Title: Sus scrofa Protein transport protein SEC23 (SEC23A) [F1SHL3]

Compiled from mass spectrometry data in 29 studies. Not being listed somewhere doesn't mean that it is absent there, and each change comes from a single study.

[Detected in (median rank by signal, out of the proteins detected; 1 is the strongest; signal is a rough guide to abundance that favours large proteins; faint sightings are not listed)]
duodenum	rank 520 of 3500 (1 study)
artery	rank 410 of 2100 (1 study)
pituitary gland	rank 740 of 6400 (1 study)
jejunum	rank 360 of 1300 (1 study)
stomach pylorus	rank 580 of 3000 (1 study)
stomach fundus	rank 530 of 2400 (1 study)
endometrium	rank 800 of 5100 (1 study)
kidney	rank 670 of 3300 (1 study)
liver	rank 710 of 3700 (2 studies, 480 to 940)
lung lower lobe	rank 660 of 3200 (1 study)
IPEC-J2 cells (Sus scrofa with Salmonella enterica)	rank 530 of 2100 (1 study)
granulosa cells	rank 710 of 3700 (2 studies, 620 to 810)
lung upper lobe	rank 640 of 2900 (1 study)
jejunum	rank 690 of 3500 (1 study)
IPEC-J2 cells	rank 530 of 2000 (1 study)
jejunum (Sus scrofa domesticus with Porcine epidemic diarrhea virus)	rank 420 of 1300 (1 study)
airway leukocytes	rank 590 of 2400 (1 study)
ileum	rank 730 of 3300 (1 study)
breast	rank 610 of 2200 (1 study)
left atrium	rank 960 of 5200 (1 study)
distal colon	rank 760 of 3200 (1 study)
right atrium	rank 980 of 5200 (1 study)
pancreas	rank 1300 of 6500 (2 studies, 720 to 1800)
lung	rank 1100 of 4200 (2 studies, 730 to 1400)
left ventricle	rank 1200 of 5000 (1 study)
right ventricle	rank 1200 of 5000 (1 study)
pancreatic ductal organoids	rank 1600 of 8300 (1 study)
cecum	rank 1100 of 3500 (1 study)
anterior pituitary cells	rank 1500 of 6400 (1 study)
cerebral cortex	rank 1300 of 4600 (1 study)
proximal colon	rank 1100 of 3500 (1 study)
small intestine submucosa	rank 790 of 1300 (1 study)
skeletal muscle	rank 1300 of 3000 (1 study)
vocal fold	rank 950 of 1600 (1 study)
caudate nucleus	rank 1900 of 5100 (1 study)
heart	rank 1400 of 2400 (1 study)
oocytes	rank 1200 of 1700 (1 study)
peripheral blood mononuclear cells	rank 1700 of 2800 (1 study)
lung	rank 2200 of 4600 (1 study)
heart left ventricle	rank 2300 of 3500 (1 study)

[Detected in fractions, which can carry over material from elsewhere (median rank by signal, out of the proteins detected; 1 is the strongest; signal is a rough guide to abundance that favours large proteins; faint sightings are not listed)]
liver, microsomes	rank 200 of 1800 (1 study)
artery, decellularized extracellular matrix	rank 250 of 2400 (1 study)
breast, decellularized extracellular matrix	rank 320 of 1300 (1 study)
liver, microsomes	rank 450 of 1600 (1 study)

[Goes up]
Duchenne muscular dystrophy model (DMD exon 52 deletion) vs wild type [skeletal muscle (tibialis cranialis) of 3.5-month-old pigs]: 1.6× (n=3)